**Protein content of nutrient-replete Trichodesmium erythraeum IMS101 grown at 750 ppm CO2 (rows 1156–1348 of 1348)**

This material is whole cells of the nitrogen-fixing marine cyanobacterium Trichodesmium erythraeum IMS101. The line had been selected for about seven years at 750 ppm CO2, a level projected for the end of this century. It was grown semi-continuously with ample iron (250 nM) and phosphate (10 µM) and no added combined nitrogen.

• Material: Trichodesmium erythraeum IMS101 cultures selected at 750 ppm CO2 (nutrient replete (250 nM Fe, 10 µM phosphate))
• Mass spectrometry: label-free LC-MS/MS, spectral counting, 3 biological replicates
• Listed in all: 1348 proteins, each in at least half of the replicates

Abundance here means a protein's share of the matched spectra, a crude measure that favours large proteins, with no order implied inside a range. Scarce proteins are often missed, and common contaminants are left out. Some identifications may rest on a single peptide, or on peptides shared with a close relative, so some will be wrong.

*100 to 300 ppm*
• gi|113474011 hypothetical protein
• gi|113474025 hypothetical protein
• gi|113474204 hypothetical protein
• gi|113474210 hypothetical protein
• gi|113474432 hypothetical protein
• gi|113474451 hypothetical protein
• gi|113474597 heat shock protein DnaJ-like
• gi|113474772 hypothetical protein
• gi|113474857 hypothetical protein
• gi|113475057 Na+/solute symporter
• gi|113475310 hypothetical protein
• gi|113475456 hypothetical protein
• gi|113475468 alpha/beta hydrolase fold protein
• gi|113475598 hypothetical protein
• gi|113475772 hypothetical protein
• gi|113475972 hypothetical protein
• gi|113476000 von Willebrand factor, type A
• gi|113476037 molybdenum cofactor synthesis domain-containing protein
• gi|113476088 HAD family hydrolase
• gi|113476139 hypothetical protein
• gi|113476141 group 1 glycosyl transferase
• gi|113476193 hypothetical protein
• gi|113476210 molybdopterin-binding oxidoreductase
• gi|113476288 psbV gene product
• gi|113476351 aldo/keto reductase
• gi|113476389 phosphoribosylaminoimidazole synthetase
• gi|113476427 gidA gene product
• gi|113476454 Sec-independent protein translocase TatA
• gi|113476530 binding-protein-dependent transport systems inner membrane component
• gi|113476689 von Willebrand factor, type A
• gi|113476695 adenylate/guanylate cyclase
• gi|113476763 type 11 methyltransferase
• gi|113476864 hypothetical protein
• gi|113477033 biotin synthase
• gi|113477180 hypothetical protein
• gi|113477193 beta-N-acetylhexosaminidase
• gi|113477276 AMP-dependent synthetase and ligase
• gi|113477531 hypothetical protein
• gi|113477689 hypothetical protein
• gi|113477872 N-6 DNA methylase
• gi|113477895 Na-Ca exchanger/integrin-beta4
• gi|113477927 aldo/keto reductase
• gi|113478117 multi-sensor signal transduction histidine kinase

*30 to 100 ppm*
• gi|113474066 hypothetical protein
• gi|113474067 glutamate racemase
• gi|113474069 Maf-like protein
• gi|113474078 GUN4-like
• gi|113474114 hypothetical protein
• gi|113474120 radical SAM family protein
• gi|113474203 hypothetical protein
• gi|113474237 glutaredoxin
• gi|113474257 (dimethylallyl)adenosine tRNA methylthiotransferase
• gi|113474274 peptide methionine sulfoxide reductase
• gi|113474277 group 1 glycosyl transferase
• gi|113474298 RNA-directed DNA polymerase
• gi|113474300 RP ribonucleotide reductase-like
• gi|113474304 hypothetical protein
• gi|113474317 orotidine 5'-phosphate decarboxylase
• gi|113474324 succinate dehydrogenase subunit C
• gi|113474330 serine/threonine protein kinase
• gi|113474339 mannose-6-phosphate isomerase
• gi|113474383 hypothetical protein
• gi|113474421 zinc-binding alcohol dehydrogenase
• gi|113474422 zinc-binding alcohol dehydrogenase
• gi|113474427 hypothetical protein
• gi|113474500 hypothetical protein
• gi|113474558 rhodanese-like protein
• gi|113474559 CheA signal transduction histidine kinase
• gi|113474582 serine phosphatase
• gi|113474585 coenzyme F420 hydrogenase/dehydrogenase subunit beta-like protein
• gi|113474701 TM2 domain-containing protein
• gi|113474706 heat shock protein 70
• gi|113474762 peptidase M16-like protein
• gi|113474795 RdgB/HAM1 family non-canonical purine NTP pyrophosphatase
• gi|113474832 hypothetical protein
• gi|113474848 type 11 methyltransferase
• gi|113474860 ABC-2 type transporter
• gi|113474876 group 1 glycosyl transferase
• gi|113474883 C69 family peptidase
• gi|113474940 anti-sigma-factor antagonist
• gi|113475082 type 11 methyltransferase
• gi|113475089 ruvB gene product
• gi|113475138
• gi|113475163 peptidase-like protein
• gi|113475170 hypothetical protein
• gi|113475175 phosphoribosylaminoimidazole carboxylase ATPase subunit
• gi|113475204 aroK gene product
• gi|113475225 chlL gene product
• gi|113475294 bifunctional folylpolyglutamate synthase/ dihydrofolate synthase
• gi|113475296 type IV pilus assembly protein PilM
• gi|113475303 pyridine nucleotide-disulfide oxidoreductase dimerisation subunit
• gi|113475354 transcription-repair coupling factor
• gi|113475383 hypothetical protein
• gi|113475442 ppnK gene product
• gi|113475489 hypothetical protein
• gi|113475500 zinc-binding alcohol dehydrogenase
• gi|113475510 bioD gene product
• gi|113475624 peptidoglycan binding domain-containing protein
• gi|113475631 phosphate ABC transporter periplasmic component-like protein
• gi|113475635 AMP-dependent synthetase and ligase
• gi|113475650 pentapeptide repeat-containing protein
• gi|113475678 FAD dependent oxidoreductase
• gi|113475701 hypothetical protein
• gi|113475720 group 1 glycosyl transferase
• gi|113475767 prfB gene product
• gi|113475785 hypothetical protein
• gi|113475834 FAD dependent oxidoreductase
• gi|113475900 glucose-1-phosphate cytidylyltransferase
• gi|113475920 hslO gene product
• gi|113475951 ligA gene product
• gi|113475974 smpB gene product
• gi|113475979 putative CheA signal transduction histidine kinase
• gi|113475999 hypothetical protein
• gi|113476031 UDP-N-acetylglucosamine 2-epimerase
• gi|113476091 hypothetical protein
• gi|113476094 phytochelatin synthase-like
• gi|113476115 signal transduction protein
• gi|113476151 RNA-binding protein
• gi|113476200 cadherin
• gi|113476251 hypothetical protein
• gi|113476358 hypothetical protein
• gi|113476394 hypothetical protein
• gi|113476409 HpcH/HpaI aldolase
• gi|113476445 sulfotransferase
• gi|113476450 beta-lactamase-like protein
• gi|113476469 hypothetical protein
• gi|113476541 D-alanine--D-alanine ligase
• gi|113476596 sucraseferredoxin-like
• gi|113476620 heat shock protein Hsp20
• gi|113476648 ABC transporter-like protein
• gi|113476660
• gi|113476664 cytochrome P450
• gi|113476669 hypothetical protein
• gi|113476676 sterol desaturase-like protein
• gi|113476724 nucleotidyl transferase
• gi|113476771 putative CheA signal transduction histidine kinase
• gi|113476880 hypothetical protein
• gi|113476917 ferric uptake regulator family protein
• gi|113476919 SSS family solute/sodium (Na+) symporter
• gi|113476961 NmrA-like protein
• gi|113476968 inosine/uridine-preferring nucleoside hydrolase
• gi|113476969 2OG-Fe(II) oxygenase
• gi|113477015 hypothetical protein
• gi|113477023 pentapeptide repeat-containing protein
• gi|113477025 hypothetical protein
• gi|113477067 signal transduction protein
• gi|113477071 GAF sensor signal transduction histidine kinase
• gi|113477154 WD-40 repeat-containing serine/threonine protein kinase
• gi|113477155 FAD linked oxidase-like protein
• gi|113477160 hypothetical protein
• gi|113477211 ABC transporter-like protein
• gi|113477240 alpha/beta hydrolase fold protein
• gi|113477241 ABC transporter-like protein
• gi|113477253 hypothetical protein
• gi|113477260 protein KaiA
• gi|113477267 glycerol kinase
• gi|113477300 microcompartments protein
• gi|113477312 prolyl aminopeptidase
• gi|113477320 WD-40 repeat-containing protein
• gi|113477375 WD-40 repeat-containing protein
• gi|113477427 short-chain dehydrogenase/reductase SDR
• gi|113477459 murC gene product
• gi|113477469 group 1 glycosyl transferase
• gi|113477470 class V aminotransferase
• gi|113477482 RNA polymerase sigma factor SigD
• gi|113477518 pentapeptide repeat-containing protein
• gi|113477535 obgE gene product
• gi|113477552 serine O-acetyltransferase
• gi|113477622 HSR1-related GTP-binding protein
• gi|113477674 FAD-binding monooxygenase
• gi|113477708 hypothetical protein
• gi|113477722 saccharopine dehydrogenase
• gi|113477728 hypothetical protein
• gi|113477729 two component LuxR family transcriptional regulator
• gi|113477754 peptidoglycan binding domain-containing protein
• gi|113477756 nicotinate-nucleotide pyrophosphorylase
• gi|113477770 precorrin-3 methyltransferase
• gi|113477772 pyrB gene product
• gi|113477787 hypothetical protein
• gi|113477807 hypothetical protein
• gi|113477816 peptidase S1 and S6, chymotrypsin/Hap
• gi|113477835 hypothetical protein
• gi|113477873 N-acetylglucosamine 6-phosphate deacetylase
• gi|113477878 4-hydroxy-3-methylbut-2-enyl diphosphate reductase
• gi|113477884 hexapaptide repeat-containing transferase
• gi|113477957 hypothetical protein
• gi|113477971 Male sterility-like protein
• gi|113478017 phosphoribosylglycinamide formyltransferase
• gi|113478065 hypothetical protein
• gi|113478075 4-diphosphocytidyl-2-C-methyl-D-erythritol kinase
• gi|113478271 hypothetical protein
• gi|113478277 periplasmic solute binding protein
• gi|113478287 hypothetical protein